**Headspace volatiles of Arabidopsis thaliana Col-0 seedlings grown in water versus liquid MS medium with sucrose**

Seedlings germinated on MS agar were moved into sealed headspace vials holding either sterile water or liquid MS medium with 1% sucrose, then grown for another week under a light-dark cycle. Before sampling, enzyme activity was stopped with EDTA and calcium chloride, and the vial headspace was trapped on a polydimethylsiloxane SPME fiber and analysed by gas chromatography with time-of-flight mass spectrometry. Compounds were named by matching their spectra and retention indices against reference libraries, not against authentic standards.

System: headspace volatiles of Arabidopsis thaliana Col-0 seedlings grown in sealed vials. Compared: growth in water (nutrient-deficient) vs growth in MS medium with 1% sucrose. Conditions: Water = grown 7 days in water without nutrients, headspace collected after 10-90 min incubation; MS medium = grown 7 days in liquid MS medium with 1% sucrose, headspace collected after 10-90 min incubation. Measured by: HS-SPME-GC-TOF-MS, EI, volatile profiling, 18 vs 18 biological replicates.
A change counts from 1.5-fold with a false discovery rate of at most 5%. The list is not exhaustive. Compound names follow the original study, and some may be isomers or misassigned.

Of 18 compounds compared, 2 were higher and 2 lower in “Water” than in “MS medium”.

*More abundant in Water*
metabolite	factor
Hexadecanal	1.7-fold
tau-Cadinol	1.6-fold

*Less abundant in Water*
name	factor
beta-Ionone	5.1-fold
3'-Methylacetophenone	1.5-fold

Beta-ionone, an apocarotenoid released when carotenoids are cleaved, is higher from seedlings kept in MS medium. Hexadecanal and the sesquiterpene alcohol tau-cadinol are higher from seedlings kept in water. The water condition removes sugar as well as mineral nutrients, so carbon starvation may contribute alongside mineral deficiency, and the names rest on library matches only.